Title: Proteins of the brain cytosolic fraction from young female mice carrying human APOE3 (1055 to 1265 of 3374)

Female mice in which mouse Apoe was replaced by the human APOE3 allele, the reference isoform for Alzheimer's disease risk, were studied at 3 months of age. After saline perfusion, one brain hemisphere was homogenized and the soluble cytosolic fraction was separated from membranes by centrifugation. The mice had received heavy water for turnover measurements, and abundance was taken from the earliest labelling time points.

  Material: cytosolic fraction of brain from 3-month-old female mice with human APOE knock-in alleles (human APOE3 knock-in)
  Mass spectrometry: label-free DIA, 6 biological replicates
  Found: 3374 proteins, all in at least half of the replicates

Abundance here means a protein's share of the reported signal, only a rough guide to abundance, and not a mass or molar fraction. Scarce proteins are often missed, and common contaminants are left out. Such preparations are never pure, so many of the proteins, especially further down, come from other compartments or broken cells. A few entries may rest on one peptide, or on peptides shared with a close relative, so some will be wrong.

rank,gene,protein,share (%),seen_in
1055,Hibch,"3-hydroxyisobutyryl-CoA hydrolase, mitochondrial",0.012,6/6
1056,Tpp2,Tripeptidyl-peptidase 2,0.012,6/6
1057,Fubp1,Far upstream element-binding protein 1,0.012,6/6
1058,Pithd1,PITH domain-containing protein 1,0.012,6/6
1059,Tpd52,Tumor protein D52,0.012,6/6
1060,Plec,Plectin,0.012,6/6
1061,Kif2a,Kinesin-like protein KIF2A,0.012,6/6
1062,Sparcl1,SPARC-like protein 1,0.012,6/6
1063,Uba3,NEDD8-activating enzyme E1 catalytic subunit,0.012,6/6
1064,Nudt5,ADP-sugar pyrophosphatase,0.012,6/6
1065,Prkcb,Protein kinase C beta type,0.012,6/6
1066,Mcts1,Malignant T-cell-amplified sequence 1,0.012,6/6
1067,Prxl2a,Peroxiredoxin-like 2A,0.012,6/6
1068,Enpp6,Glycerophosphocholine cholinephosphodiesterase ENPP6,0.012,6/6
1069,Psmd7,26S proteasome non-ATPase regulatory subunit 7,0.012,6/6
1070,Atp2b4,Plasma membrane calcium-transporting ATPase 4,0.012,6/6
1071,Ppm1e,Protein phosphatase 1E,0.012,6/6
1072,Sri,Sorcin,0.012,6/6
1073,Itpka,Inositol-trisphosphate 3-kinase A,0.012,6/6
1074,Prkcg,Protein kinase C gamma type,0.012,6/6
1075,Snx27,Sorting nexin-27,0.012,6/6
1076,Eipr1,EARP and GARP complex-interacting protein 1,0.012,6/6
1077,Camk4,Calcium/calmodulin-dependent protein kinase type IV,0.012,6/6
1078,Rheb,GTP-binding protein Rheb,0.012,6/6
1079,Ddx6,Probable ATP-dependent RNA helicase DDX6,0.012,6/6
1080,Rap1gap2,Rap1 GTPase-activating protein 2,0.012,6/6
1081,Rab37,Ras-related protein Rab-37,0.012,3/6
1082,Ipo7,Importin-7,0.012,6/6
1083,Kbtbd11,Kelch repeat and BTB domain-containing protein 11,0.012,6/6
1084,Ap3m2,AP-3 complex subunit mu-2,0.012,6/6
1085,Arf6,ADP-ribosylation factor 6,0.012,6/6
1086,Eif5,Eukaryotic translation initiation factor 5,0.012,6/6
1087,Abi1,Abl interactor 1,0.012,6/6
1088,Asns,Asparagine synthetase [glutamine-hydrolyzing],0.012,6/6
1089,Cadps2,Calcium-dependent secretion activator 2,0.012,6/6
1090,Atl1,Atlastin-1,0.012,6/6
1091,Tcea1,Transcription elongation factor A protein 1,0.012,6/6
1092,Gatd1,Glutamine amidotransferase-like class 1 domain-containing protein 1,0.012,6/6
1093,Ddx5,Probable ATP-dependent RNA helicase DDX5,0.012,6/6
1094,Tagln2,Transgelin-2,0.012,6/6
1095,Wipf3,WAS/WASL-interacting protein family member 3,0.012,6/6
1096,Ciapin1,Anamorsin,0.012,6/6
1097,Plk1,Serine/threonine-protein kinase PLK1,0.011,6/6
1098,Sf1,Splicing factor 1,0.011,6/6
1099,Git1,ARF GTPase-activating protein GIT1,0.011,6/6
1100,Anp32e,Acidic leucine-rich nuclear phosphoprotein 32 family member E,0.011,6/6
1101,Vps29,Vacuolar protein sorting-associated protein 29,0.011,6/6
1102,Oxsr1,Serine/threonine-protein kinase OSR1,0.011,6/6
1103,Palm,Paralemmin-1,0.011,6/6
1104,Cars1,"Cysteine--tRNA ligase, cytoplasmic",0.011,6/6
1105,Strap,Serine-threonine kinase receptor-associated protein,0.011,6/6
1106,Ufd1,Ubiquitin recognition factor in ER-associated degradation protein 1,0.011,6/6
1107,Rps20,Small ribosomal subunit protein uS10,0.011,6/6
1108,QNG1,Queuosine 5'-phosphate N-glycosylase/hydrolase,0.011,6/6
1109,Cul3,Cullin-3,0.011,6/6
1110,Xpo1,Exportin-1,0.011,6/6
1111,Cfl2,Cofilin-2,0.011,6/6
1112,Usp7,Ubiquitin carboxyl-terminal hydrolase 7,0.011,6/6
1113,Sgtb,Small glutamine-rich tetratricopeptide repeat-containing protein beta,0.011,6/6
1114,Fn3krp,Ketosamine-3-kinase,0.011,6/6
1115,Ppp2r5b,Serine/threonine-protein phosphatase 2A 56 kDa regulatory subunit beta isoform,0.011,6/6
1116,Hspb1,Heat shock protein beta-1,0.011,3/6
1117,Tsr2,Pre-rRNA-processing protein TSR2 homolog,0.011,6/6
1118,Wasl,Actin nucleation-promoting factor WASL,0.011,6/6
1119,Agap3,"Arf-GAP with GTPase, ANK repeat and PH domain-containing protein 3",0.011,6/6
1120,Naxd,ATP-dependent (S)-NAD(P)H-hydrate dehydratase,0.011,6/6
1121,Drg2,Developmentally-regulated GTP-binding protein 2,0.011,6/6
1122,Scg2,Secretogranin-2,0.011,6/6
1123,Hbb-b2,Hemoglobin subunit beta-2,0.011,3/6
1124,RTRAF,"RNA transcription, translation and transport factor protein",0.011,6/6
1125,Dpp6,A-type potassium channel modulatory protein DPP6,0.011,6/6
1126,Slc12a5,Solute carrier family 12 member 5,0.011,6/6
1127,Nae1,NEDD8-activating enzyme E1 regulatory subunit,0.011,6/6
1128,Hnrnph1,Heterogeneous nuclear ribonucleoprotein H,0.011,6/6
1129,Eif3l,Eukaryotic translation initiation factor 3 subunit L,0.011,6/6
1130,Pdia4,Protein disulfide-isomerase A4,0.011,6/6
1131,Uba5,Ubiquitin-like modifier-activating enzyme 5,0.011,6/6
1132,Pts,6-pyruvoyl tetrahydrobiopterin synthase,0.011,6/6
1133,Fbxl16,F-box/LRR-repeat protein 16,0.011,6/6
1134,Pdcd6ip,Programmed cell death 6-interacting protein,0.011,6/6
1135,Rbp1,Retinol-binding protein 1,0.011,6/6
1136,Diras1,GTP-binding protein Di-Ras1,0.011,6/6
1137,Nfu1,"NFU1 iron-sulfur cluster scaffold homolog, mitochondrial",0.011,6/6
1138,Csnk2a2,Casein kinase II subunit alpha',0.011,6/6
1139,Sec23ip,SEC23-interacting protein,0.011,6/6
1140,Cul2,Cullin-2,0.011,6/6
1141,Nit1,Deaminated glutathione amidase,0.011,6/6
1142,Cadm4,Cell adhesion molecule 4,0.011,6/6
1143,Uba2,SUMO-activating enzyme subunit 2,0.011,6/6
1144,Ptges3,Prostaglandin E synthase 3,0.011,6/6
1145,Sh3glb1,Endophilin-B1,0.011,6/6
1146,Gltp,Glycolipid transfer protein,0.011,6/6
1147,Ddah2,Putative hydrolase DDAH2,0.011,6/6
1148,Itpa,Inosine triphosphate pyrophosphatase,0.011,6/6
1149,Prxl2b,Prostamide/prostaglandin F synthase,0.011,6/6
1150,Csnk2b,Casein kinase II subunit beta,0.011,6/6
1151,Paip1,Polyadenylate-binding protein-interacting protein 1,0.011,6/6
1152,Sec22b,Vesicle-trafficking protein SEC22b,0.011,6/6
1153,Pycr3,Pyrroline-5-carboxylate reductase 3,0.011,6/6
1154,Rdx,Radixin,0.011,6/6
1155,Acadm,"Medium-chain specific acyl-CoA dehydrogenase, mitochondrial",0.011,6/6
1156,Ubxn1,UBX domain-containing protein 1,0.011,6/6
1157,Bcas1,Breast carcinoma-amplified sequence 1 homolog,0.011,6/6
1158,Tbc1d24,TBC1 domain family member 24,0.011,6/6
1159,Ggct,Gamma-glutamylcyclotransferase,0.011,6/6
1160,Tpp1,Tripeptidyl-peptidase 1,0.011,6/6
1161,Relch,RAB11-binding protein RELCH,0.011,6/6
1162,Wdr13,WD repeat-containing protein 13,0.011,6/6
1163,Tmod2,Tropomodulin-2,0.011,6/6
1164,Acad9,"Complex I assembly factor ACAD9, mitochondrial",0.011,6/6
1165,Mocs3,Adenylyltransferase and sulfurtransferase MOCS3,0.011,6/6
1166,Metap1,Methionine aminopeptidase 1,0.011,3/6
1167,Inpp4a,Inositol polyphosphate-4-phosphatase type I A,0.011,6/6
1168,Cd47,Leukocyte surface antigen CD47,0.011,6/6
1169,Arhgef7,Rho guanine nucleotide exchange factor 7,0.011,6/6
1170,Rac3,Ras-related C3 botulinum toxin substrate 3,0.011,6/6
1171,Eml1,Echinoderm microtubule-associated protein-like 1,0.011,6/6
1172,Gamt,Guanidinoacetate N-methyltransferase,0.011,6/6
1173,Ppp1r12a,Protein phosphatase 1 regulatory subunit 12A,0.011,6/6
1174,Nmt2,Glycylpeptide N-tetradecanoyltransferase 2,0.011,6/6
1175,Sae1,SUMO-activating enzyme subunit 1,0.011,6/6
1176,H1-2,Histone H1.2,0.011,6/6
1177,C1qbp,"Complement component 1 Q subcomponent-binding protein, mitochondrial",0.011,6/6
1178,Gnpda2,Glucosamine-6-phosphate deaminase 2,0.011,6/6
1179,Apmap,Adipocyte plasma membrane-associated protein,0.011,6/6
1180,Mink1,Misshapen-like kinase 1,0.01,6/6
1181,Hapln2,Hyaluronan and proteoglycan link protein 2,0.01,6/6
1182,Elavl4,ELAV-like protein 4,0.01,6/6
1183,Dctn4,Dynactin subunit 4,0.01,6/6
1184,Stx1a,Syntaxin-1A,0.01,6/6
1185,Gspt1,Eukaryotic peptide chain release factor GTP-binding subunit ERF3A,0.01,6/6
1186,Bsn,Protein bassoon,0.01,6/6
1187,Tmsb4x,Thymosin beta-4,0.01,6/6
1188,Clip2,CAP-Gly domain-containing linker protein 2,0.01,6/6
1189,Gyg1,Glycogenin-1,0.01,6/6
1190,Gnb3,Guanine nucleotide-binding protein G(I)/G(S)/G(T) subunit beta-3,0.01,3/6
1191,Ndrg3,Protein NDRG3,0.01,6/6
1192,Gsn,Gelsolin,0.01,6/6
1193,Copa,Coatomer subunit alpha,0.01,6/6
1194,Scrn3,Secernin-3,0.01,6/6
1195,Ubxn6,UBX domain-containing protein 6,0.01,6/6
1196,Nisch,Nischarin,0.01,6/6
1197,Lrp1,Prolow-density lipoprotein receptor-related protein 1,0.01,6/6
1198,Ccar2,Cell cycle and apoptosis regulator protein 2,0.01,6/6
1199,Hnrnpc,Heterogeneous nuclear ribonucleoproteins C1/C2,0.01,6/6
1200,Atp1a4,Sodium/potassium-transporting ATPase subunit alpha-4,0.01,6/6
1201,Epn2,Epsin-2,0.01,6/6
1202,Gucy1b1,Guanylate cyclase soluble subunit beta-1,0.01,6/6
1203,Api5,Apoptosis inhibitor 5,0.01,6/6
1204,Ces1c,Carboxylesterase 1C,0.01,6/6
1205,Idi1,Isopentenyl-diphosphate Delta-isomerase 1,0.01,6/6
1206,Rpl10,Large ribosomal subunit protein uL16,0.01,6/6
1207,Atpaf1,ATP synthase mitochondrial F1 complex assembly factor 1,0.01,6/6
1208,Eif4g1,Eukaryotic translation initiation factor 4 gamma 1,0.01,6/6
1209,Wdr54,WD repeat-containing protein 54,0.01,6/6
1210,Rpl8,Large ribosomal subunit protein uL2,0.01,6/6
1211,Fdps,Farnesyl pyrophosphate synthase,0.01,6/6
1212,Eps15l1,Epidermal growth factor receptor substrate 15-like 1,0.01,6/6
1213,Pkia,cAMP-dependent protein kinase inhibitor alpha,0.01,6/6
1214,Isoc2a,Isochorismatase domain-containing protein 2A,0.01,6/6
1215,Nova2,RNA-binding protein Nova-2,0.01,6/6
1216,Rab18,Ras-related protein Rab-18,0.01,6/6
1217,Ssb,Lupus La protein homolog,0.01,6/6
1218,Mpp2,MAGUK p55 subfamily member 2,0.01,6/6
1219,Ykt6,Synaptobrevin homolog YKT6,0.01,6/6
1220,Numbl,Numb-like protein,0.01,6/6
1221,Rps27,Small ribosomal subunit protein eS27,0.01,6/6
1222,Gart,Trifunctional purine biosynthetic protein adenosine-3,0.01,6/6
1223,Akr1b8,Aldose reductase-related protein 2,0.01,6/6
1224,Gfus,GDP-L-fucose synthase,0.01,6/6
1225,Hnrnpul2,Heterogeneous nuclear ribonucleoprotein U-like protein 2,0.0099,6/6
1226,Thumpd1,THUMP domain-containing protein 1,0.0099,6/6
1227,Tigar,"Fructose-2,6-bisphosphatase TIGAR",0.0099,6/6
1228,Acss2,"Acetyl-coenzyme A synthetase, cytoplasmic",0.0099,6/6
1229,Chkb,Choline/ethanolamine kinase,0.0099,6/6
1230,Nme3,Nucleoside diphosphate kinase 3,0.0099,6/6
1231,Clvs1,Clavesin-1,0.0098,6/6
1232,Lcp1,Plastin-2,0.0098,6/6
1233,Stam,Signal transducing adapter molecule 1,0.0098,6/6
1234,Etf1,Eukaryotic peptide chain release factor subunit 1,0.0098,6/6
1235,Tln1,Talin-1,0.0098,6/6
1236,Elavl1,ELAV-like protein 1,0.0098,6/6
1237,Ddx3x,ATP-dependent RNA helicase DDX3X,0.0098,6/6
1238,Copb2,Coatomer subunit beta',0.0098,6/6
1239,Eif3d,Eukaryotic translation initiation factor 3 subunit D,0.0098,6/6
1240,Lrrc47,Leucine-rich repeat-containing protein 47,0.0097,6/6
1241,Eml2,Echinoderm microtubule-associated protein-like 2,0.0097,6/6
1242,Map1lc3b,Microtubule-associated protein 1 light chain 3 beta,0.0097,6/6
1243,Gmppb,Mannose-1-phosphate guanylyltransferase catalytic subunit beta,0.0097,6/6
1244,Psmb7,Proteasome subunit beta type-7,0.0097,6/6
1245,Abr,Active breakpoint cluster region-related protein,0.0097,6/6
1246,Akap5,A-kinase anchor protein 5,0.0097,6/6
1247,Rps17,Small ribosomal subunit protein eS17,0.0097,6/6
1248,Tom1,Target of Myb1 membrane trafficking protein,0.0097,6/6
1249,Cygb,Cytoglobin,0.0097,6/6
1250,Huwe1,E3 ubiquitin-protein ligase HUWE1,0.0097,6/6
1251,Myg1,MYG1 exonuclease,0.0097,6/6
1252,Mpp1,55 kDa erythrocyte membrane protein,0.0097,6/6
1253,Ttc1,Tetratricopeptide repeat protein 1,0.0097,6/6
1254,Fntb,Protein farnesyltransferase subunit beta,0.0097,6/6
1255,Dhx15,ATP-dependent RNA helicase DHX15,0.0097,6/6
1256,Tecpr1,Tectonin beta-propeller repeat-containing protein 1,0.0096,6/6
1257,Septin9,Septin-9,0.0096,6/6
1258,Acsl6,Long-chain-fatty-acid--CoA ligase 6,0.0096,6/6
1259,Ptk2b,Protein-tyrosine kinase 2-beta,0.0096,6/6
1260,Pacsin2,Protein kinase C and casein kinase substrate in neurons protein 2,0.0096,6/6
1261,Slc4a4,Electrogenic sodium bicarbonate cotransporter 1,0.0096,6/6
1262,Arl2,ADP-ribosylation factor-like protein 2,0.0096,6/6
1263,Pdpk1,3-phosphoinositide-dependent protein kinase 1,0.0096,6/6
1264,Pde6d,"Retinal rod rhodopsin-sensitive cGMP 3',5'-cyclic phosphodiesterase subunit delta",0.0096,6/6
1265,Vps51,Vacuolar protein sorting-associated protein 51 homolog,0.0096,6/6